**paics (Bifunctional phosphoribosylaminoimidazole carboxylase/phosphoribosylaminoimidazole succinocarboxamide synthetase isoform X2), Danio rerio [Q7ZUN6]**

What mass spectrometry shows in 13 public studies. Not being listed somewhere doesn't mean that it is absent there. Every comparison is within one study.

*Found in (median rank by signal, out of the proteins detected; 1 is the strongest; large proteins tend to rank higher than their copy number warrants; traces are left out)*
embryo: no. 200 of 1500 (3 studies, 67 to 360)
larva: no. 540 of 3700 (2 studies, 370 to 710)
sperm: no. 640 of 4700 (1 study)
PAC2 cells: no. 1000 of 6400 (1 study)
liver: no. 1100 of 5200 (1 study)
endothelial cells: no. 870 of 2000 (1 study)
larval trunk: no. 1800 of 5700 (1 study)
atrium: no. 1900 of 5300 (1 study)
eye: no. 1400 of 2700 (1 study)
ventricle: no. 2200 of 5000 (1 study)

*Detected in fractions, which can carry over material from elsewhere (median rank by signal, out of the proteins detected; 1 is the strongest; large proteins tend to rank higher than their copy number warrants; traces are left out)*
lens, cortex: no. 280 of 1600 (1 study)
lens, nucleus: no. 300 of 1500 (1 study)

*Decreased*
day 28 (late stationary phase) vs day 4 (early exponential phase) [zebrafish PAC2 embryonic cell line cultured cells]: 1.6-fold (n=3)